**Bacillus subtilis pgpH, Cyclic-di-AMP phosphodiesterase PgpH**

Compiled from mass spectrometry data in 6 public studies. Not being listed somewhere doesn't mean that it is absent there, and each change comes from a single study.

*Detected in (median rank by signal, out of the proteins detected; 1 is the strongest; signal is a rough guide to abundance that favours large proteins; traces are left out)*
pellicle biofilm: no. 900 of 2500 (1 study)
spores: no. 840 of 1300 (1 study)
cultured cells: no. 960 of 1700 (4 studies, 800 to 1100)